**rpl15 (Large ribosomal subunit protein uL15), Methanococcus maripaludis**

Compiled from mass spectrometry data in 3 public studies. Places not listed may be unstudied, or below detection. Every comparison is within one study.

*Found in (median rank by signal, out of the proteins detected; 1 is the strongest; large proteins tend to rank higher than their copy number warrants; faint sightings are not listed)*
cultured cells: rank 130 of 730 (3 studies, 81 to 230)
cultured cells (Methanococcus maripaludis with Desulfovibrio vulgaris): rank 260 of 3000 (1 study)

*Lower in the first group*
HR2 coculture sample 300 vs ancestral coculture — syntrophic coculture of Methanococcus maripaludis and Desulfovibrio vulgaris — 2.1× (n=5)
HR2 coculture sample 1000 vs ancestral coculture — syntrophic coculture of Methanococcus maripaludis and Desulfovibrio vulgaris — 3.6× (n=5)